## Nitroreductase family protein (SAUSA300_1986) in Staphylococcus aureus

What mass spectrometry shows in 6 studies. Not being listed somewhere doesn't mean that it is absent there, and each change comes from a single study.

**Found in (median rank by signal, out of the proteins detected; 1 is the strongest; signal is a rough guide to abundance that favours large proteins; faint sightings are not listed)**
* cultured cells	no. 800 of 1500 (5 studies, 750 to 870)

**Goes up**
* 16 h vs 3 h of growth [cells of Staphylococcus aureus USA300 LAC grown in TSB]: 1.6-fold (n=4)
* growth on bovine serum vs growth on BHI [Staphylococcus aureus JE2 (MRSA) cultures grown on agar]: 2.3-fold (n=5)
* growth in milk vs growth on BHI [Staphylococcus aureus JE2 (MRSA) cultures grown on agar]: 3.1-fold (n=5)

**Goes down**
* Stk1 (pknB) disruption vs control sdrE disruption [Staphylococcus aureus USA300 JE2 transposon mutants grown overnight in Todd Hewitt broth]: 2.9-fold (n=4)